== TPP1, Tripeptidyl-peptidase 1, Macaca mulatta ==

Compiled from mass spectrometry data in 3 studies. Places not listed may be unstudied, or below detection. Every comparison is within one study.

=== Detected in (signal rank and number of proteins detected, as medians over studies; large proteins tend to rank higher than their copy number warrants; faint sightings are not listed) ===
- cerebrospinal fluid [#230 of 750 (1 study)]
- seminal plasma [#390 of 1600 (1 study)]
- primary visual cortex [#550 of 1200 (1 study)]
- entorhinal cortex [#810 of 1300 (1 study)]